Drosophila melanogaster Naa40 N-alpha-acetyltransferase 40

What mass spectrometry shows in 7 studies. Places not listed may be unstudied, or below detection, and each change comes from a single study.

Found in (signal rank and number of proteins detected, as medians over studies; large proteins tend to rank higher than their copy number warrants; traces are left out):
* S2 cells (Drosophila melanogaster with Cricket paralysis virus)	#430 of 1400 (1 study)
* S2 cells	#430 of 1400 (1 study)
* embryo	#960 of 1600 (1 study)
* S2R+ cells	#2200 of 4200 (1 study)
* prepupa	#3400 of 6900 (1 study)
* larva	#3100 of 5000 (1 study)

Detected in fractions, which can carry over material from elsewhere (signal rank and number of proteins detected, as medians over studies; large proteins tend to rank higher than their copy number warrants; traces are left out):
* L2-4 cells, soluble nuclear extract	#330 of 3800 (1 study)
* L2-4 cells, chromatin	#460 of 3400 (1 study)
* L2-4 cells, final pellet	#740 of 3300 (1 study)
* L2-4 cells, cytoplasm	#790 of 3300 (1 study)
* L2-4 cells, membranes	#920 of 3900 (1 study)
* S2 cells, lipid droplets	#950 of 4100 (1 study)
* embryo, nucleus	#940 of 3600 (1 study)